**GAB1 – PH domain-containing protein, Cavia porcellus [A0A286XYS7]**

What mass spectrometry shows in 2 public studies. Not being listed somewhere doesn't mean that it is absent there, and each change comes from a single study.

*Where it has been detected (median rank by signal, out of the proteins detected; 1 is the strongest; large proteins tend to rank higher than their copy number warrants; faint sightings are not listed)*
• sclera | #1900 of 6100 (1 study)
• choroid | #2000 of 6700 (1 study)
• retina | #3000 of 6600 (1 study)

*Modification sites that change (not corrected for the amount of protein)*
• S202 phosphorylation (XP_013015791.1): aortic constriction plus isoproterenol heart failure vs sham control [left ventricle free wall of guinea pig hearts]: 1.5x lower (n=4)